== Proteome of circulating hemocytes from the Lake Baikal amphipod Eulimnogammarus verrucosus ==

Hemocytes are the circulating blood cells of crustaceans. They engulf microbes, take part in clotting and release immune factors, including the prophenoloxidase that drives melanization, into the hemolymph. Proteins were extracted from a purified hemocyte fraction of this endemic Baikal amphipod, with or without SDS to help solubilize membrane proteins. Peptides were matched to proteins predicted from the species' transcriptome, and most names come from homologs in other arthropods, chiefly the freshwater amphipod Hyalella azteca.

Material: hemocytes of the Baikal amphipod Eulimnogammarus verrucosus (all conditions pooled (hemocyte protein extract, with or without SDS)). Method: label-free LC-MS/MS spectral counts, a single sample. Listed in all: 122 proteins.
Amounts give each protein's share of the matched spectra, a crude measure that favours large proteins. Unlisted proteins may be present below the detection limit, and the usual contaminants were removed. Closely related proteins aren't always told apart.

Rank	Gene	Accession	Description	Matched species	Amount (%)
1	LOC108669732	A0A6A0H5W1	Actin-5C	Hyalella azteca	14
2	HAZT_HAZT007363	A0A6A0GTP2	Tyrosinase copper-binding domain-containing protein	Hyalella azteca	10
3	LOC108673799	A0A8B7NTR6	Tubulin beta chain	Hyalella azteca	5.6
4	LOC108679695	A0A979FLV4	Myosin heavy chain, non-muscle isoform X1	Hyalella azteca	4.7
5	LOC108676291	A0A8B7P462	RNA helicase	Hyalella azteca	2.7
6	Cam	P62152	Calmodulin	Drosophila melanogaster	2.1
7	LOC108672209	A0A8B7NQF2	Heat shock 70 kDa protein cognate 4	Hyalella azteca	2
8	A0A6A0H236	A0A6A0H236	Tr-type G domain-containing protein	Hyalella azteca	1.8
9	LOC108668947	A0A979FJ95	Malic enzyme	Hyalella azteca	1.7
10	LOC108677185	A0A6A0H504	arginine kinase	Hyalella azteca	1.6
11	ubq-2	P49632	Ubiquitin-ribosomal protein eL40 fusion protein	Caenorhabditis elegans	1.5
12	LOC108664368	A0A8B7MYU1	Moesin/ezrin/radixin homolog 1	Hyalella azteca	1.5
13	LOC108679117	A0A8B7PB05	gelsolin, cytoplasmic-like	Hyalella azteca	1.3
14	LOC108680076	A0A6A0H015	Elongation factor 1-alpha	Hyalella azteca	1.3
15	LOC108679928	A0A979FUB6	phenoloxidase 2-like	Hyalella azteca	1.2
16	hsp90	A0A6A0HCB0	Heat shock protein 83	Hyalella azteca	1.2
17	LOC108666170	A0A979FHH2	Filamin-C	Hyalella azteca	1.2
18	hc3	Q95P17	Hemocyanin subunit 3	Palinurus vulgaris	1.2
19	LOC108670862	A0A8B7NKN0	ATP synthase subunit beta	Hyalella azteca	1.1
20	LOC108678172	A0A8B7P867	Talin-2 isoform X1	Hyalella azteca	1.1
21	LOC108682122	A0A8B7PL53	Clathrin heavy chain	Hyalella azteca	1.1
22	LOC108671879	A0A8B7NMR7	superoxide dismutase	Hyalella azteca	1.1
23	LOC108668160	A0A8B7NB85	Alpha-1,4 glucan phosphorylase	Hyalella azteca	0.95
24	LOC108672532	A0A6A0H7K8	Myosin-2 essential light chain	Hyalella azteca	0.95
25	LOC108679769	A0A6A0GWM4	Hemocyanin B chain	Hyalella azteca	0.9
26	LOC108677047	A0A6A0H3M4	Tubulin alpha chain	Hyalella azteca	0.84
27	LOC108677197	A0A8B7P4H1	transketolase	Hyalella azteca	0.84
28	LOC108668698	A0A8B7NCW7	Plastin-1	Hyalella azteca	0.84
29	LOC108671414	A0A8B7NLA8	Eukaryotic translation initiation factor 5A	Hyalella azteca	0.78
30	LOC108667271	A0A8B7N7A2	Cofilin/actin-depolymerizing factor homolog	Hyalella azteca	0.78
31	HAZT_HAZT001993	A0A6A0GNX4	Nucleoside diphosphate kinase	Hyalella azteca	0.78
32	LOC108678772	A0A8B7P995	Myosin regulatory light chain sqh	Hyalella azteca	0.78
33	LOC108673888	A0A8B7NWI2	Actin-related protein 3	Hyalella azteca	0.78
34	LOC108665985	A0A8B7N376	Aromatic-L-amino-acid decarboxylase	Hyalella azteca	0.73
35	LOC108667950	A0A8B7NAD2	Adenosylhomocysteinase	Hyalella azteca	0.73
36	HAZT_HAZT000473	A0A6A0GQN3	14-3-3 protein zeta	Hyalella azteca	0.67
37	LOC108675287	A0A8B7NYJ5	ATP synthase subunit alpha	Hyalella azteca	0.62
38	LOC108664606	A0A8B7MZL4	Pyruvate kinase	Hyalella azteca	0.62
39	LOC108664702	A0A8B7MZ51	Enolase	Hyalella azteca	0.62
40	cher	Q9VEN1	Filamin-A	Drosophila melanogaster	0.56
41	LOC108672477	A0A8B7NPN2	Src substrate protein p85	Hyalella azteca	0.56
42	LOC108674823	A0A8B7NWW0	Small ubiquitin-related modifier	Hyalella azteca	0.56
43	TER94	Q7KN62	Transitional endoplasmic reticulum ATPase TER94	Drosophila melanogaster	0.56
44	LOC108667228	A0A8B7N794	Glyceraldehyde-3-phosphate dehydrogenase	Hyalella azteca	0.5
45	Arf1	P61209	ADP-ribosylation factor 1	Drosophila melanogaster	0.5
46	LOC108679721	A0A979FNC5	Transgelin	Hyalella azteca	0.5
47	LOC108668461	A0A8B7NC48	Vacuolar proton pump subunit B	Hyalella azteca	0.5
48	LOC108672921	A0A8B7NR31	Rab GDP dissociation inhibitor	Hyalella azteca	0.5
49	LOC108679131	A0A8B7PB32	Protein disulfide-isomerase	Hyalella azteca	0.5
50	LOC108672304	A0A8B7NP12	H(+)-transporting two-sector ATPase	Hyalella azteca	0.5
51	Act5C	P10987	Actin-5C	Drosophila melanogaster	0.45
52	LOC108672718	A0A8B7NQG8	Rho GDP-dissociation inhibitor 3	Hyalella azteca	0.45
53	LOC108673635	A0A8B7NTE5	RNA helicase	Hyalella azteca	0.45
54	LOC108673172	A0A8B7NTY8	Sodium/calcium exchanger regulatory protein 1	Hyalella azteca	0.45
55	LOC108666216	A0A8B7N5I9	EF-hand domain-containing protein D2 homolog isoform X2	Hyalella azteca	0.45
56	hsp-3	P27420	Heat shock 70 kDa protein C	Caenorhabditis elegans	0.45
57	HAZT_HAZT000153	A0A6A0H1H0	Small ribosomal subunit protein RACK1	Hyalella azteca	0.39
58	LOC108682956	A0A8B7PQG4	Transaldolase	Hyalella azteca	0.39
59	LOC108680322	A0A8B7PF37	Ubiquilin	Hyalella azteca	0.39
60	LOC108681467	A0A8B7PKT5	Actin-interacting protein 1	Hyalella azteca	0.39
61	LOC108683306	A0A8B7PPG6	Glucose-6-phosphate 1-dehydrogenase	Hyalella azteca	0.34
62	LOC108682069	A0A8B7PKG4	Phenoloxidase-activating factor 2-like	Hyalella azteca	0.34
63	ATPsynbeta	Q05825	ATP synthase subunit beta, mitochondrial	Drosophila melanogaster	0.34
64	LOC108676764	A0A6A0H259	F-actin-capping protein subunit beta	Hyalella azteca	0.34
65	HAZT_HAZT000510	A0A6A0GTI3	Proteasome subunit alpha type	Hyalella azteca	0.34
66	LOC108674273	A0A8B7NVE6	Endoplasmic reticulum chaperone BIP	Hyalella azteca	0.34
67	LOC108666558	A0A8B7N530	Nascent polypeptide-associated complex subunit alpha	Hyalella azteca	0.34
68	HAZT_HAZT001253	A0A6A0GQ18	E1 ubiquitin-activating enzyme	Hyalella azteca	0.28
69	LOC108677916	A0A979FKU6	Uncharacterized protein LOC108677916 isoform X1	Hyalella azteca	0.28
70	LOC108674543	A0A8B7NYP0	Aldehyde dehydrogenase, mitochondrial	Hyalella azteca	0.28
71	LOC108677943	A0A8B7P994	cAMP-dependent protein kinase regulatory subunit isoform X1	Hyalella azteca	0.28
72	ran-1	O17915	GTP-binding nuclear protein ran-1	Caenorhabditis elegans	0.28
73	LOC108680208	A0A8B7PED7	small monomeric GTPase	Hyalella azteca	0.28
74	LOC108664742	A0A8B7MZA6	Tubulin beta chain	Hyalella azteca	0.28
75	HAZT_HAZT002413	A0A6A0GZ10	T-complex protein 1 subunit beta	Hyalella azteca	0.28
76	LOC108681652	A0A8B7PJ47	Calreticulin	Hyalella azteca	0.28
77	LOC108673467	A0A8B7NV15	Apoptosis inhibitor 5-A	Hyalella azteca	0.28
78	LOC108671522	A0A8B7NLL8	14-3-3 protein epsilon	Hyalella azteca	0.28
79	LOC108670899	A0A8B7NJP5	Septin	Hyalella azteca	0.28
80	LOC108666240	A0A8B7N4P4	Transgelin-2-like	Hyalella azteca	0.28
81	LOC108665375	A0A8B7N198	Ras-related protein Rab-1A	Hyalella azteca	0.28
82	LOC108664542	A0A8B7MYI6	Isocitrate dehydrogenase	Hyalella azteca	0.28
83	HAZT_HAZT000298	A0A6A0HH84	Actin-related protein 2/3 complex subunit 4	Hyalella azteca	0.28
84	pdi-2	Q17770	Protein disulfide-isomerase 2	Caenorhabditis elegans	0.22
85	His2A	P84051	Histone H2A	Drosophila melanogaster	0.22
86	LOC108680517	A0A8B7PFD1	Triosephosphate isomerase	Hyalella azteca	0.22
87	LOC108679641	A0A8B7PCG5	40S ribosomal protein S21	Hyalella azteca	0.22
88	LOC108677571	A0A8B7P5R0	Echinoderm microtubule-associated protein-like 2 isoform X1	Hyalella azteca	0.22
89	LOC108676687	A0A8B7P2F9	Cytoplasmic aconitate hydratase	Hyalella azteca	0.22
90	LOC108672687	A0A8B7NQC0	Ras-related protein Rac1	Hyalella azteca	0.22
91	LOC108681051	A0A8B7PJL8	Tropomyosin isoform X3	Hyalella azteca	0.22
92	LOC108672881	A0A979FQZ5	Glutamate dehydrogenase	Hyalella azteca	0.22
93	LOC108664419	A0A8B7MYU3	Actin-related protein 2/3 complex subunit	Hyalella azteca	0.22
94	let-92	G5EGK8	Serine/threonine-protein phosphatase 2A catalytic subunit	Caenorhabditis elegans	0.22
95	LOC108669084	A0A8B7NE22	Actin-related protein 2-like isoform X1	Hyalella azteca	0.22
96	LOC108682568	A0A6A0H8V7	Small ribosomal subunit protein uS5	Hyalella azteca	0.22
97	LOC108670292	A0A8B7NIR8	Arp2/3 complex 34 kDa subunit	Hyalella azteca	0.22
98	LOC108678556	A0A8B7P8L1	EH domain-containing protein 1 isoform X1	Hyalella azteca	0.22
99	LOC108672042	A0A8B7NN80	Coatomer subunit alpha	Hyalella azteca	0.22
100	LOC108677251	A0A8B7P4A0	Proteasome subunit beta	Hyalella azteca	0.17
101	LOC108677802	A0A8B7P8R8	26S proteasome non-ATPase regulatory subunit 2	Hyalella azteca	0.17
102	LOC108670244	A0A8B7NHT1	Malate dehydrogenase	Hyalella azteca	0.17
103	LOC108678698	A0A8B7P9J2	Heat shock protein 60A	Hyalella azteca	0.17
104	LOC108679463	A0A8B7PBV4	Glucose-6-phosphate isomerase	Hyalella azteca	0.17
105	His2B	P02283	Histone H2B	Drosophila melanogaster	0.17
106	LOC108674579	A0A8B7NYT3	T-complex protein 1 subunit eta	Hyalella azteca	0.17
107	LOC108674229	A0A8B7NV59	Serine/arginine-rich splicing factor 1B	Hyalella azteca	0.17
108	LOC108672343	A0A8B7NP44	Thymidine phosphorylase	Hyalella azteca	0.17
109	LOC108671457	A0A8B7NMS2	Protein phosphatase PP2A regulatory subunit A	Hyalella azteca	0.17
110	LOC108671031	A0A8B7NK22	Phosphoacetylglucosamine mutase	Hyalella azteca	0.17
111	HAZT_HAZT001756	A0A6A0H9A9	Small ribosomal subunit protein eS28	Hyalella azteca	0.17
112	LOC108665085	A0A8B7N0D2	SH3 domain-binding glutamic acid-rich protein homolog isoform X1	Hyalella azteca	0.17
113	LOC108668875	A0A6A0HBH1	Cdc42 homolog	Hyalella azteca	0.17
114	rab-11.1	O01803	Ras-related protein rab-11.1	Caenorhabditis elegans	0.17
115	LOC108677203	A0A6A0H6C3	Small ribosomal subunit protein eS1	Hyalella azteca	0.17
116	HAZT_HAZT008974	A0A6A0HA05	Heat shock protein 83	Hyalella azteca	0.17
117	HAZT_HAZT003276	A0A6A0H930	Vinculin	Hyalella azteca	0.17
118	LOC108664298	A0A8B7MYL6	Eukaryotic peptide chain release factor subunit 1	Hyalella azteca	0.17
119	LOC108671740	A0A8B7NM98	T-complex protein 1 subunit zeta	Hyalella azteca	0.17
120	LOC108677017	A0A8B7P6B9	Spectrin beta chain	Hyalella azteca	0.17
121	LOC108667501	A0A979FGL1	T-complex protein 1 subunit theta	Hyalella azteca	0.17
122	CanA-14F	Q9VXF1	Serine/threonine-protein phosphatase 2B catalytic subunit 3	Drosophila melanogaster	0.17

Cytoskeletal and motility proteins dominate the top of the list: actin, tubulins, non-muscle myosin with its light chains, filamin, talin, gelsolin, moesin and the Arp2/3 complex, which fits highly motile, phagocytic cells. Type-3 copper proteins also rank high: a tyrosinase-domain protein, phenoloxidase 2-like and two hemocyanin subunits. Hemocyanin is mainly a plasma protein in crustaceans, so part of this signal may come from hemolymph carried over with the cells. Values are each protein's share of spectral counts, not absolute amounts, and the replicates are repeated runs of the same extracts, not separate animals.